LOC100800526 – Anthranilate phosphoribosyltransferase, Glycine max

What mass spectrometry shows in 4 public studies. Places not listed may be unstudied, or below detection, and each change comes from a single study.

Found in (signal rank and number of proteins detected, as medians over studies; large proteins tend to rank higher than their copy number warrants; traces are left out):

- seed	no. 1800 of 3500 (1 study)
- leaf	no. 2700 of 7200 (1 study)
- root	no. 2400 of 5500 (1 study)
- alternative protein food	no. 3000 of 4300 (1 study)